== PI 32:3 ==

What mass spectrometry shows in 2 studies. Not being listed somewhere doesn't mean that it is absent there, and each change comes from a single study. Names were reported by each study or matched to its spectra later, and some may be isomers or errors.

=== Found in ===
  leaf (Arabidopsis thaliana): 1 study
  root (Arabidopsis thaliana): 1 study
  blood serum (Mus musculus): 1 study

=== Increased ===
  deoxycholic acid in drinking water vs plain water, both on chow diet, in serum of adult male C57BL/6 mice: 2.8x (n=11)
  deoxycholic acid in drinking water vs plain water, both on high-fat diet, in serum of adult male C57BL/6 mice: 1.5x (n=11)

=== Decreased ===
  high-fat diet vs chow diet, both with plain water, in serum of adult male C57BL/6 mice: 1.8x (n=11)